putative proteasome subunit alpha2 (TGGT1_287210) in Toxoplasma gondii

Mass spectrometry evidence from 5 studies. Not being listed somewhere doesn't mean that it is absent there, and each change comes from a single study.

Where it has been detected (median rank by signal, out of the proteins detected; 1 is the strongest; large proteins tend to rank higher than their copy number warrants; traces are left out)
- tachyzoites  no. 500 of 4400 (3 studies, 390 to 680)
- cultured cells  no. 450 of 2600 (1 study)

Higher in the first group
- cultured human cells | Toxoplasma gondii infection vs uninfected | quantified only in infected (n=6)